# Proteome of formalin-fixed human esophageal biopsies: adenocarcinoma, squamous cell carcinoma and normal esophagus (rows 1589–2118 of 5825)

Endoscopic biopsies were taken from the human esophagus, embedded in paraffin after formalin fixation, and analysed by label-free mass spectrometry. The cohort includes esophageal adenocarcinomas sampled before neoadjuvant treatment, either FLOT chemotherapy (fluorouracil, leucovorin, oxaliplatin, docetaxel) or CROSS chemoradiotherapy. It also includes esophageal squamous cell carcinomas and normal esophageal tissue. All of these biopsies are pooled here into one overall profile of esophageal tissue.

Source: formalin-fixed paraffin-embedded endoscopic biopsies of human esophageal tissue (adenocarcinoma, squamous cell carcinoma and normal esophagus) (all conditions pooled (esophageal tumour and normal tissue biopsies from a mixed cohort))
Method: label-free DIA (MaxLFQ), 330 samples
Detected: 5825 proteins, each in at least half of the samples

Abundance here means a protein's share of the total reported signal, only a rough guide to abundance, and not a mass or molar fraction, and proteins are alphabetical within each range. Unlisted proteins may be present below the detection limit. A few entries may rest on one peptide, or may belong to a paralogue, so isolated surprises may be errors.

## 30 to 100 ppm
ABHD10 [Q9NUJ1]; ABHD14B [Q96IU4]; ABLIM1 [O14639]; ACACA [Q13085]; ACO1 [P21399]; ACOX1 [Q15067]; ACSL1 [P33121]; ACSL3 [O95573]; ACSS1 [Q9NUB1]; ACTL6A [O96019]; ADH1B [P00325]; ADH7 [P40394]; ADSL [P30566]; AEBP1 [Q8IUX7]; AFDN [P55196]; AGK [Q53H12]; AGL [P35573]; AGPAT2 [O15120]; AHCYL2 [Q96HN2]; AK1 [P00568]; AK4 [P27144].
AKR7A3 [O95154]; ALDH4A1 [P30038]; ALDH5A1 [P51649]; AMPD2 [Q01433]; ANKFY1 [Q9P2R3]; AP2A2 [O94973]; AP3D1 [O14617]; APEH [P13798]; APOO [Q9BUR5]; APRT [P07741]; ARFIP2 [P53365]; ARHGEF2 [Q92974]; ARID1A [O14497]; ARL1 [P40616]; ARMC1 [Q9NVT9]; ASL [P04424]; ATOX1 [O00244]; ATP13A1 [Q9HD20]; ATP2A3 [Q93084]; ATP5MK [Q96IX5]; ATP5PF [P18859].
ATXN10 [Q9UBB4]; ATXN2L [Q8WWM7]; B4GALT1 [P15291]; BAZ1B [Q9UIG0]; BCAM [P50895]; BCAT2 [O15382]; BCCIP [Q9P287]; BDH2 [Q9BUT1]; BRI3BP [Q8WY22]; BYSL [Q13895]; C11orf54 [Q9H0W9]; CAB39 [Q9Y376]; CAMK2D [Q13557]; CAPRIN1 [Q14444]; CAPZA2 [P47755]; CARM1 [Q86X55]; CASP1 [P29466]; CAV1 [Q03135]; CAVIN2 [O95810]; CBFB [Q13951]; CC2D1A [Q6P1N0].
CCAR1 [Q8IX12]; CCDC47 [Q96A33]; CCS [O14618]; CD14 [P08571]; CD46 [P15529]; CD5L [O43866]; CD82 [P27701]; CDC42 [P60953]; CDH17 [Q12864]; CDK1 [P06493]; CDK5RAP3 [Q96JB5]; CELF1 [Q92879]; CES2 [O00748]; CHDH [Q8NE62]; CHID1 [Q9BWS9]; CKAP5 [Q14008]; CLCC1 [Q96S66]; CLIP1 [P30622]; CNN2 [Q99439]; COA3 [Q9Y2R0]; COA7 [Q96BR5].
COASY [Q13057]; COMMD2 [Q86X83]; COMTD1 [Q86VU5]; CORO1C [Q9ULV4]; CORO7 [P57737]; CPD [O75976]; CPOX [P36551]; CPSF1 [Q10570]; CPT2 [P23786]; CRIP1 [P50238]; CRK [P46108]; CRKL [P46109]; CRTAP [O75718]; CSK [P41240]; CSTF2 [P33240]; CTBP1 [Q13363]; CTNNB1 [P35222]; CTSC [P53634]; CTSE [P14091]; CUL3 [Q13618]; CYBRD1 [Q53TN4].
CYP51A1 [Q16850]; CZIB [Q9NWV4]; DAP3 [P51398]; DARS2 [Q6PI48]; DBN1 [Q16643]; DBR1 [Q9UK59]; DBT [P11182]; DCTN1 [Q14203]; DCTN3 [O75935]; DDR1 [Q08345]; DDX39A [O00148]; DERL1 [Q9BUN8]; DGKA [P23743]; DHRS3 [O75911]; DNAJA1 [P31689]; DNAJC3 [Q13217]; DNAJC8 [O75937]; DNM3 [Q9UQ16]; DNMT1 [P26358]; DPM3 [Q9P2X0]; DPY30 [Q9C005].
DTYMK [P23919]; DUOX1 [Q9NRD9]; DYNC1I2 [Q13409]; DYNC1LI2 [O43237]; EBNA1BP2 [Q99848]; EBP [Q15125]; ECHDC1 [Q9NTX5]; EDC4 [Q6P2E9]; EEFSEC [P57772]; EHHADH [Q08426]; EI24 [O14681]; EIF2AK2 [P19525]; EIF2B1 [Q14232]; EIF2B5 [Q13144]; EIF3J [O75822]; EMC2 [Q15006]; EMC3 [Q9P0I2]; EMC8 [O43402]; ENAH [Q8N8S7]; ENDOD1 [O94919]; EPB41L1 [Q9H4G0].
EPB41L2 [O43491]; EPS8L3 [Q8TE67]; ERMP1 [Q7Z2K6]; ESRP1 [Q6NXG1]; ESYT2 [A0FGR8]; EXOC3 [O60645]; EXOSC2 [Q13868]; F12 [P00748]; F9 [P00740]; FAF2 [Q96CS3]; FAM3D [Q96BQ1]; FBP1 [P09467]; FCER1G [P30273]; FMNL1 [O95466]; FMR1 [Q06787]; FTSJ3 [Q8IY81]; FUCA1 [P04066]; GAA [P10253]; GAK [O14976]; GALNT3 [Q14435]; GALNT7 [Q86SF2].
GAPVD1 [Q14C86]; GATD3 [P0DPI2]; GBA1 [P04062]; GBF1 [Q92538]; GBP1 [P32455]; GBP2 [P32456]; GC [P02774]; GCDH [Q92947]; GDI1 [P31150]; GHDC [Q8N2G8]; GLG1 [Q92896]; GLS [O94925]; GMPPB [Q9Y5P6]; GNA11 [P29992]; GNA13 [Q14344]; GNAQ [P50148]; GNG12 [Q9UBI6]; GNPDA1 [P46926]; GNS [P15586]; GOPC [Q9HD26]; GRK2 [P25098].
GRSF1 [Q12849]; GSDMD [P57764]; GSPT1 [P15170]; GSTA1 [P08263]; GSTT1 [P30711]; GYG1 [P46976]; GYS1 [P13807]; H1-1 [Q02539]; H6PD [O95479]; HBG2 [P69892]; HEATR1 [Q9H583]; HEBP1 [Q9NRV9]; HIP1R [O75146]; HK3 [P52790]; HMOX2 [P30519]; HNRNPH2 [P55795]; HPGD [P15428]; HPRT1 [P00492]; HSD17B11 [Q8NBQ5]; HSPB8 [Q9UJY1]; HSPBP1 [Q9NZL4].
ICAM1 [P05362]; IDH3B [O43837]; IGBP1 [P78318]; IGF2BP2 [Q9Y6M1]; IGF2R [P11717]; IGHG3 [P01860]; IGHG4 [P01861]; IGHV4-61/IGHV4-39/IGHV4-59/… [A0A0C4DH41]; IGKV4-1 [P06312]; IGLV3-21 [P80748]; IKBIP [Q70UQ0]; IMP3 [Q9NV31]; IMPA1 [P29218]; IPO4 [Q8TEX9]; IPO5 [O00410]; IRGQ [Q8WZA9]; ISOC1 [Q96CN7]; ISOC2 [Q96AB3]; ITGA2 [P17301]; ITGA5 [P08648]; JPT2 [Q9H910].
KCNJ10 [P78508]; KIAA1217 [Q5T5P2]; KIF2A [O00139]; KLC4 [Q9NSK0]; KPLCE [Q5T750]; LAMC2 [Q13753]; LAMTOR1 [Q6IAA8]; LAMTOR3 [Q9UHA4]; LARP7 [Q4G0J3]; LMCD1 [Q9NZU5]; LMOD1 [P29536]; LNPEP [Q9UIQ6]; LRBA [P50851]; LRG1 [P02750]; LSM8 [O95777]; LSS [P48449]; LY6D [Q14210]; LYPLA2 [O95372]; MACF1 [Q9UPN3]; MANF [P55145]; MAP1S [Q66K74].
MAP2K3 [P46734]; MAP4K4 [O95819]; MAP7 [Q14244]; MARS1 [P56192]; MAT2B [Q9NZL9]; MBOAT7 [Q96N66]; MCAM [P43121]; MCCC2 [Q9HCC0]; MCM4 [P33991]; METAP1 [P53582]; MFSD10 [Q14728]; MIA3 [Q5JRA6]; MIF [P14174]; MMP14 [P50281]; MMUT [P22033]; MON2 [Q7Z3U7]; MRPL17 [Q9NRX2]; MRPL18 [Q9H0U6]; MRPL27 [Q9P0M9]; MRPL37 [Q9BZE1]; MRPL38 [Q96DV4].
MRPL41 [Q8IXM3]; MRPL43 [Q8N983]; MRPL58 [Q14197]; MRPS16 [Q9Y3D3]; MRPS23 [Q9Y3D9]; MRPS27 [Q92552]; MT-CYB [P00156]; MT-ND2 [P03891]; MTAP [Q13126]; MTREX [P42285]; MUC2 [Q02817]; MYG1 [Q9HB07]; MYH10 [P35580]; MYO18A [Q92614]; MYO1G [B0I1T2]; MYO6 [Q9UM54]; NAA15 [Q9BXJ9]; NAPG [Q99747]; NARS2 [Q96I59]; NCF2 [P19878]; NCF4 [Q15080].
NDUFA5 [Q16718]; NDUFB3 [O43676]; NDUFB9 [Q9Y6M9]; NDUFS4 [O43181]; NECTIN2 [Q92692]; NECTIN4 [Q96NY8]; NEDD8 [Q15843]; NENF [Q9UMX5]; NES [P48681]; NHP2 [Q9NX24]; NIT2 [Q9NQR4]; NLRX1 [Q86UT6]; NMES1 [Q9C002]; NOP16 [Q9Y3C1]; NOP58 [Q9Y2X3]; NPLOC4 [Q8TAT6]; NPTN [Q9Y639]; NRM [Q8IXM6]; NSDHL [Q15738]; NUDCD1 [Q96RS6]; NUDT16 [Q96DE0].
NUDT5 [Q9UKK9]; NUP155 [O75694]; NUP205 [Q92621]; NUP210 [Q8TEM1]; NUP37 [Q8NFH4]; NUP85 [Q9BW27]; NUP98 [P52948]; NXN [Q6DKJ4]; OAT [P04181]; OGFR [Q9NZT2]; OPA1 [O60313]; OSBP [P22059]; OXCT1 [P55809]; PADI2 [Q9Y2J8]; PAIP1 [Q9H074]; PAK2 [Q13177]; PARP4 [Q9UKK3]; PBXIP1 [Q96AQ6]; PC [P11498]; PECAM1 [P16284]; PES1 [O00541].
PFDN1 [O60925]; PFKFB2 [O60825]; PFKM [P08237]; PFN2 [P35080]; PGP [A6NDG6]; PI4KA [P42356]; PIN1 [Q13526]; PIP4K2C [Q8TBX8]; PITRM1 [Q5JRX3]; PKP2 [Q99959]; PLAA [Q9Y263]; PLEK [P08567]; PLGRKT [Q9HBL7]; PLIN3 [O60664]; PLPBP [O94903]; PMPCA [Q10713]; PNN [Q9H307]; PNPO [Q9NVS9]; PNPT1 [Q8TCS8]; PODXL [O00592]; POLR1C [O15160].
POLR2A [P24928]; POLR2D [O15514]; POLR2K [P53803]; PPCS [Q9HAB8]; PPFIBP1 [Q86W92]; PPP1CC [P36873]; PPP4C [P60510]; PPP6C [O00743]; PREP [P48147]; PRKAG1 [P54619]; PRMT5 [O14744]; PROS1 [P07225]; PRPF31 [Q8WWY3]; PRPF4 [O43172]; PRPF6 [O94906]; PRRC2A [P48634]; PSMB10 [P40306]; PSMD14 [O00487]; PSMG2 [Q969U7]; PTBP3 [O95758]; PTGES [O14684].
PTGFRN [Q9P2B2]; PTGR1 [Q14914]; PTK2 [Q05397]; PTPN23 [Q9H3S7]; PUF60 [Q9UHX1]; PURA [Q00577]; QDPR [P09417]; QKI [Q96PU8]; RAB11FIP1 [Q6WKZ4]; RAB31 [Q13636]; RAB3D [O95716]; RAB3GAP2 [Q9H2M9]; RAB5B [P61020]; RABGGTA [Q92696]; RANBP2 [P49792]; RAP2B [P61225]; RAP2C [Q9Y3L5]; RBM25 [P49756]; RCN3 [Q96D15]; RDH10 [Q8IZV5]; RDX [P35241].
REG4 [Q9BYZ8]; RFC4 [P35249]; RHOT1 [Q8IXI2]; RHOT2 [Q8IXI1]; RNASET2 [O00584]; RNF213 [Q63HN8]; RPA1 [P27694]; RPA2 [P15927]; RPL7L1 [Q6DKI1]; RPS23 [P62266]; RPS5 [P46782]; RPS6KA1 [Q15418]; RPS6KA3 [P51812]; RPS6KA4 [O75676]; RRP12 [Q5JTH9]; RRP9 [O43818]; RUSF1 [Q96GQ5]; S100A13 [Q99584]; S100A7 [P31151]; SAP18 [O00422]; SCCPDH [Q8NBX0].
SCFD1 [Q8WVM8]; SCFD2 [Q8WU76]; SCIN [Q9Y6U3]; SCP2 [P22307]; SCRIB [Q14160]; SDR16C5 [Q8N3Y7]; SEC13 [P55735]; SEC23IP [Q9Y6Y8]; SEC24A [O95486]; SEC24B [O95487]; SEC24D [O94855]; SEMA4B [Q9NPR2]; SERPIND1 [P05546]; SF3B6 [Q9Y3B4]; SFXN3 [Q9BWM7]; SGPL1 [O95470]; SH3PXD2B [A1X283]; SKIC8 [Q9GZS3]; SLC12A2 [P55011]; SLC16A1 [P53985]; SLC1A5 [Q15758].
SLC25A10 [Q9UBX3]; SLC27A4 [Q6P1M0]; SLC2A3 [P11169]; SLFN5 [Q08AF3]; SLTM [Q9NWH9]; SMC1A [Q14683]; SMC2 [O95347]; SMC3 [Q9UQE7]; SNAP23 [O00161]; SNW1 [Q13573]; SNX1 [Q13596]; SNX2 [O60749]; SNX27 [Q96L92]; SON [P18583]; SORBS1 [Q9BX66]; SPATS2L [Q9NUQ6]; SPINT1 [O43278]; SPTBN2 [O15020]; SRP14 [P37108]; SRP72 [O76094]; SRSF4 [Q08170].
SRSF5 [Q13243]; STAG2 [Q8N3U4]; STAU1 [O95793]; STK24 [Q9Y6E0]; STMN2 [Q93045]; STXBP3 [O00186]; SUMF2 [Q8NBJ7]; SUPT5H [O00267]; SYNM [O15061]; TANC2 [Q9HCD6]; TBCB [Q99426]; TBCC [Q15814]; TBXAS1 [P24557]; TCIRG1 [Q13488]; THUMPD1 [Q9NXG2]; THYN1 [Q9P016]; TIMM13 [Q9Y5L4]; TM9SF2 [Q99805]; TMED1 [Q13445]; TMEM11 [P17152]; TMEM126A [Q9H061].
TMEM165 [Q9HC07]; TNFAIP2 [Q03169]; TNS1 [Q9HBL0]; TNXB [P22105]; TOM1 [O60784]; TOMM34 [Q15785]; TOP2A [P11388]; TP53I3 [Q53FA7]; TPD52 [P55327]; TPP1 [O14773]; TPP2 [P29144]; TRAM1 [Q15629]; TRAPPC3 [O43617]; TSG101 [Q99816]; TSPAN3 [O60637]; TTC1 [Q99614]; TTR [P02766]; TUBG1 [P23258]; TWF2 [Q6IBS0]; TXLNA [P40222]; UBA6 [A0AVT1].
UBA7 [P41226]; UBE2K [P61086]; UBE2M [P61081]; UBL5 [Q9BZL1]; UBTF [P17480]; UMPS [P11172]; UNC45A [Q9H3U1]; USP7 [Q93009]; USP8 [P40818]; USP9X [Q93008]; VAPB [O95292]; VIL1 [P09327]; VPS13C [Q709C8]; VPS25 [Q9BRG1]; WBP11 [Q9Y2W2]; WDR18 [Q9BV38]; WDR43 [Q15061]; WDR77 [Q9BQA1]; XIAP [P98170]; XPNPEP1 [Q9NQW7]; XRN1 [Q8IZH2].
XRN2 [Q9H0D6]; YARS2 [Q9Y2Z4]; YTHDF3 [Q7Z739]; ZC3HAV1 [Q7Z2W4]; ZNRD2 [O60232].